## Mapk13, Mitogen-activated protein kinase 13 in Mus musculus [Q9Z1B7]

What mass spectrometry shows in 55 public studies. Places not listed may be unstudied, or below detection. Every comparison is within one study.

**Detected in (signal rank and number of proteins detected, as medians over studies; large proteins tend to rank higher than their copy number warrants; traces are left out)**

blood myeloid cells; rank 760 of 6000 (1 study)
colon (Mus musculus with Citrobacter rodentium); rank 780 of 4700 (1 study)
small intestine; rank 1000 of 6000 (2 studies, 950 to 1100)
jejunum; rank 1100 of 6700 (2 studies, 820 to 1300)
Paneth cells; rank 940 of 4600 (1 study)
gastric epithelial cells; rank 1000 of 4400 (1 study)
Paneth cells (Mus musculus with Salmonella enterica); rank 1000 of 4600 (1 study)
colon epithelium (Mus musculus with Citrobacter rodentium); rank 1300 of 6300 (1 study)
colon epithelial cells; rank 1400 of 6800 (3 studies, 1200 to 2500)
small intestine epithelium; rank 1100 of 4200 (2 studies, 620 to 1700)
intestinal epithelial cells; rank 1600 of 7300 (1 study)
lung neutrophils; rank 1200 of 4000 (2 studies, 810 to 1700)
ileum; rank 1600 of 6100 (1 study)
intestinal organoids; rank 1400 of 4600 (3 studies, 1300 to 1400)
large intestine; rank 1900 of 7300 (1 study)
intestine; rank 2000 of 7600 (3 studies, 490 to 4100)
colon; rank 1600 of 4800 (7 studies, 490 to 2000)
paw skin; rank 2000 of 6900 (2 studies, 1800 to 2200)
distal colon; rank 1900 of 6000 (1 study)
intestinal crypts; rank 1500 of 3800 (2 studies, 970 to 2000)
bone marrow neutrophils; rank 1600 of 4000 (3 studies, 710 to 2200)
saliva; rank 1300 of 2700 (1 study)
proximal colon; rank 2000 of 5900 (1 study)
bone marrow; rank 2400 of 7600 (2 studies, 2100 to 2800)
cecum; rank 2000 of 4200 (1 study)
LM3 cells; rank 2400 of 5800 (1 study)
small cell lung cancer cells; rank 2600 of 5700 (1 study)
stomach; rank 3100 of 7700 (3 studies, 2600 to 4100)
embryonic fibroblasts; rank 3400 of 7600 (4 studies, 2100 to 4300)
femur; rank 3300 of 6200 (1 study)
pancreatic cancer organoids; rank 3100 of 5100 (1 study)
pelvis; rank 3400 of 6100 (1 study)
forearm bone; rank 3700 of 6400 (1 study)
lung fibroblasts; rank 4600 of 7100 (1 study)
pancreas; rank 5100 of 7900 (1 study)
lung; rank 6600 of 9700 (1 study)

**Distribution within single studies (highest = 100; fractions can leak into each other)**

small intestine 100, large intestine 56, bone marrow 42, stomach 35, down to lung 13
paw skin 100
fractions of 4T1 cells: small extracellular vesicles 100, large extracellular vesicles 69, motile vesicles 55, blebbisomes 41, down to 2800 g pellet 37

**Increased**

Citrobacter rodentium infection (14 days) vs uninfected, in Dhps floxed mice [isolated colonic epithelial cells of mice]: 3.6-fold (n=4)
wild-type Citrobacter rodentium infection vs uninfected [intestinal epithelial cells isolated from the colon of mice]: 1.4-fold (n=2)
differentiated enterocyte-like state (Wnt inhibition with IWP-2) vs crypt-like state (Wnt stimulation with CHIR99021) [mini-gut organoids grown from mouse Lgr5+ intestinal stem cells in Matrigel]: 2.1-fold (n=3)
differentiated (Wnt inhibition, IWP-2) vs crypt-like (Wnt stimulation, CHIR99021) [mini-gut organoids grown in Matrigel from mouse Lgr5+ intestinal stem cells]: 2.1-fold (n=3)
4 weeks vs 1 week of age [kidney of C57BL/6J mice]: 1.7-fold (n=10)
bleomycin-induced fibrosis at day 28 vs healthy day 0 [lung tissue of mice]: 1.6-fold (n=4)
imiquimod with vehicle gel vs vehicle gel only [back skin of adult mice]: 1.9-fold (n=6)

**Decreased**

germ-free vs conventional microbiota [cecum of adult female C57BL/6J mice]: 3.9-fold (n=7)
wild-type C. rodentium-attached cells (6 dpi) vs uninfected [EpCAM+ colonic epithelial cells sorted from distal colon of C57BL/6 mice]: 1.3-fold (n=3)
CYLD-deficient vs wild-type, day 4 of reprogramming [mouse embryonic fibroblasts and early iPSC colonies during reprogramming with Yamanaka factors]: 1.6-fold (n=3)
day 3 vs day 0 of reprogramming, CYLD-deficient [mouse embryonic fibroblasts and early iPSC colonies during reprogramming with Yamanaka factors]: 3.5-fold (n=3)

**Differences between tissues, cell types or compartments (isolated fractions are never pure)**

MoVes vs small EVs [extracellular vesicles from mouse 4T1 breast cancer cells]: 1.6-fold lower (n=3)
cTECs vs mTECs [Mus musculus]: 3.1-fold lower (n=3)

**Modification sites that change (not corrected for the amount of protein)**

Y182 phosphorylation (Q9Z1B7): 450 mOsm/l medium vs 350 mOsm/l control, both at 37 °C [quiescent primary lung fibroblasts from mice, grown to confluence in culture]: 1.5-fold higher (n=2)